**Caenorhabditis elegans CELE_Y48E1B.3 Geranylgeranyl transferase type-1 subunit beta**

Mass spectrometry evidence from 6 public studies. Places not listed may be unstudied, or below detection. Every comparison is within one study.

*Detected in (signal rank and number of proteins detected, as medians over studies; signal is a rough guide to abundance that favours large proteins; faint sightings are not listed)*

• young adult  no. 3100 of 5200 (2 studies, 3000 to 3300)
• whole animal  no. 3800 of 6000 (1 study)

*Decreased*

• UV-B (60 mJ/cm2, 6 h) vs mock treatment [whole L1 larvae of Caenorhabditis elegans (wild type N2)]: 1.6× (n=5)
• L3 larvae (exiting dauer) vs dauer larvae [whole daf-2(e1370) mutant Caenorhabditis elegans larvae]: quantified only in dauer (n=3)

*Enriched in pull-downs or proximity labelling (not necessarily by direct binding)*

• TurboID::NPP-14 pull-down vs TurboID::PIE-1 3'UTR control [TurboID proximity-labelling pull-downs from adult Caenorhabditis elegans]: 2.4× (n=3)